# hspa14, Heat shock 70 kDa protein 14 in Danio rerio [Q5RGE6]

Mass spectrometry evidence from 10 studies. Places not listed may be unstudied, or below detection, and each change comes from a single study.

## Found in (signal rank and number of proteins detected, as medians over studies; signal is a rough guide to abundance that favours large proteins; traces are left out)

* embryo: no. 1700 of 5700 (2 studies, 740 to 2600)
* sperm: no. 1900 of 4700 (1 study)
* PAC2 cells: no. 2200 of 6400 (1 study)
* larval trunk: no. 2100 of 5700 (1 study)
* endothelial cells: no. 1300 of 2000 (1 study)
* larva: no. 1900 of 3700 (2 studies, 770 to 3000)
* liver: no. 2300 of 5200 (1 study)
* atrium: no. 2700 of 5300 (1 study)
* ventricle: no. 2600 of 5000 (1 study)

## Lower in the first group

* day 14 (stationary phase) vs day 8 (exponential phase) [zebrafish PAC2 embryonic cell line cultured cells]: 1.5× (n=4)
* day 28 (late stationary phase) vs day 4 (early exponential phase) [zebrafish PAC2 embryonic cell line cultured cells]: 1.8× (n=3)
* day 18 (early stationary phase) vs day 7 (mid-exponential phase) [zebrafish PAC2 embryonic cell line cultured cells]: 1.7× (n=3)